== Homo sapiens NR4A1 (Nuclear receptor subfamily 4immunitygroup A member 1) [P22736] ==

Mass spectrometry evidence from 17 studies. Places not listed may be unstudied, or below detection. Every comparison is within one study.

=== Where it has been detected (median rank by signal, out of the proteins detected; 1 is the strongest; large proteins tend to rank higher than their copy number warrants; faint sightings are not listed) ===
  K029A cells [#3400 of 6300 (1 study)]

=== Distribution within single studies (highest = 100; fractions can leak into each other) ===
  SK-BR-3 cells 100, HCC1937 cells 61, HCC1569 cells 61, LCC2 cells 54, down to HCC1954 cells 40
  Kasumi-9 cells 100, TMD5 cells 79, HPB-ALL cells 49, NALM-16 cells 33, down to MOLT-16 cells 9

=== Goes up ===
  riboflavin-deficient vs 1 µM riboflavin medium, 144 h — human A375 melanoma cells — 4.6× (n=5)
  CR-1-31-B (10 nM, 36 h) vs DMSO — human A375 melanoma cells — 4.9× (n=4)
  IFN-beta deltaS13 10x vs mock — human A549 lung epithelial cells carrying an ISG15-promoter Renilla reporter (AIR cells) — 2.9× (n=3)
  acetaminophen vs DMSO vehicle — human HepG2 hepatoma cells — quantified only in APAP (n=3)
  replicative senescence vs proliferative, both treated with 8 uM Bortezomib for 4 h — human IMR90 lung fibroblasts — 1.9× (n=4)
  8 uM Bortezomib (4 h) vs untreated, proliferative cells — human IMR90 lung fibroblasts — quantified only in Prolif. + Bortezomib (n=4)
  8 uM Bortezomib (4 h) vs untreated, senescent cells — human IMR90 lung fibroblasts — quantified only in Senescent + Bortezomib (n=4)
  activation for 6 h vs unstimulated — human Jurkat T cells — quantified only in 6 h (n=3)
  activation for 18 h vs unstimulated — human Jurkat T cells — quantified only in 18 h (n=3)
  pitavastatin (24 h) vs DMSO, in LacZ-expressing cells — chronically BRAF-inhibitor adapted human K029A melanoma cells — 1.6× (n=3)
  MALAT1 knockdown vs negative control — human LM3 hepatocellular carcinoma cells — quantified only in MALAT1 knockdown (n=3)
  1 nM R1881 for 28 h vs DMSO — human VCaP prostate cancer cells after 2 days in hormone-deprived medium — 4.7× (n=3)

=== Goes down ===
  A922500 (DGAT1 inhibitor, 72 h) vs untreated — human A375 melanoma cells — 1.6× (n=3)
  bleomycin (60 ug/mL, 72 h) vs DMSO control — human A549 lung adenocarcinoma cells — 2.8× (n=5)
  influenza A virus infection (18 h) vs mock — human A549 cells — 4× (n=3)
  adrenocortical tumour vs normal adrenal tissue — adrenal gland tissue from children — 2.5× (n=32)

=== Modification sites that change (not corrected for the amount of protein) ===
  S205 phosphorylation (P22736): 10% serum (10 min) vs untreated — human cardiac myocytes (HCM) in culture — 9.7× higher (n=4)
  S205 phosphorylation (P22736): 10% serum (10 min) vs untreated — human ML-1 cells — 4.1× higher (n=4)
  S351 phosphorylation (P22736): 30 min anti-IgM stimulation vs unstimulated, both with DMSO solvent — human BL-2 Burkitt lymphoma cells — 4.5× higher (n=2)